Title: CTHT_0011460 Glucosamine 6-phosphate N-acetyltransferase in Chaetomium thermophilum

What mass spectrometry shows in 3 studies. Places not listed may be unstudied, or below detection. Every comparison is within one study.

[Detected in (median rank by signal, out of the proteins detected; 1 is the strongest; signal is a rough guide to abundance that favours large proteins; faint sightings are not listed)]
cultured cells — no. 860 of 5000 (1 study)
mycelium — no. 1100 of 3700 (1 study)

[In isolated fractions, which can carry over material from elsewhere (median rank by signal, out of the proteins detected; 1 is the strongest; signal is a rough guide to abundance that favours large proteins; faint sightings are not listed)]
cultured cells, high-molecular-weight SEC fractions — no. 320 of 3000 (1 study)